# Serum metabolites of germ-free Swiss Webster mice (defined-community control cohort)

This is serum from adult male germ-free Swiss Webster mice kept in sterile isolators. They served as uncolonized controls in an experiment where other germ-free mice received a defined community of human gut bacteria. Metabolites were measured by reversed-phase LC-MS in negative ion mode and matched against a library of authentic standards by retention time and mass.

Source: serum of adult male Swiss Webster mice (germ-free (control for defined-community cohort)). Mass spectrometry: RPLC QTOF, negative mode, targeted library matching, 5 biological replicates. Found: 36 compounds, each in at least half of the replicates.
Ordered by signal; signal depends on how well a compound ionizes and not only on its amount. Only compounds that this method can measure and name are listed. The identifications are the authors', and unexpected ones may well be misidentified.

1. Linoleic acid
2. Palmitic acid
3. Taurocholic acid
4. Lactic acid
5. Leucine or Norleucine
6. Tryptophan
7. Sebacic acid
8. Tauroursodeoxycholic acid
9. Phenylalanine
10. Citric acid or Isocitric acid
11. Methylmalonic acid or Succinic acid
12. Hexose
13. Allo-isoleucine or Isoleucine
14. Tyrosine
15. 2,6-Dihydroxybenzoic acid
16. Pentadecanoic acid
17. Methionine
18. Diacetyl
19. Pantothenic acid
20. Indolelactic acid
21. Hydroxyphenyllactic acid
22. Uric acid
23. Isovalerylglycine
24. Suberic acid
25. N-Acetylphenylalanine
26. Hexanoylglycine
27. 2-Hydroxybutyric acid or 3-Hydroxybutyric acid or 3-Hydroxyisobutyric acid
28. N-Butyrylglycine
29. N-Acetylleucine
30. Phenylacetylglycine
31. 3-Hydroxyisovaleric acid
32. N-Formylmethionine
33. N-Acetyltryptophan
34. 3-(4-Hydroxyphenyl)pyruvic acid
35. Glutamic acid
36. Gluconic acid

Free fatty acids, chiefly linoleic and palmitic acid, lead the list, followed by taurocholic acid, lactate and amino acids, as expected for serum in negative mode. The high rank of taurocholic acid fits the lack of bacterial bile-salt deconjugation in germ-free animals.